## Anti-V5 pull-down of V5-tagged SAMHD1 from interferon-treated human A549 cells

SAMHD1 is an interferon-inducible dNTP triphosphohydrolase that restricts several viruses by lowering the cellular pool of DNA building blocks. It also binds nucleic acids. Human A549 cells expressing doxycycline-induced V5-tagged SAMHD1 were pre-treated with interferon-alpha, and the tagged protein was purified on anti-V5 beads. The comparison is against cells expressing V5-tagged EGFP.

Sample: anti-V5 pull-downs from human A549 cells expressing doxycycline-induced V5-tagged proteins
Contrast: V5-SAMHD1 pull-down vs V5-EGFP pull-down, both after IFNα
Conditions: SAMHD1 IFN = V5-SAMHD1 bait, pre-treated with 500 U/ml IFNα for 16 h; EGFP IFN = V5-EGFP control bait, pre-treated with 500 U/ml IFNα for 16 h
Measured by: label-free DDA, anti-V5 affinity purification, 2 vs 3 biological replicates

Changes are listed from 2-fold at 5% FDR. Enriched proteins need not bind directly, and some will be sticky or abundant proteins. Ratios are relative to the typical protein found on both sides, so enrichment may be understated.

Of 146 proteins tested, 5 were enriched.

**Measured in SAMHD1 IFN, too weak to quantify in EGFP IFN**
gene	description	replicates_detected
SAMHD1	Deoxynucleoside triphosphate triphosphohydrolase SAMHD1	2/2
RPL29	Large ribosomal subunit protein eL29	2/2
LLPH	Protein LLP homolog	2/2
NOLC1	Nucleolar and coiled-body phosphoprotein 1	2/2
RUVBL2	RuvB-like 2	2/2

Besides SAMHD1, the enriched proteins are mostly ribosomal and nucleolar (eS30, eL29, NOLC1, FBLL1, LLPH) plus RUVBL2. These are common nucleic-acid-bridged binders in pull-downs, so they may reflect RNA co-capture rather than direct partners.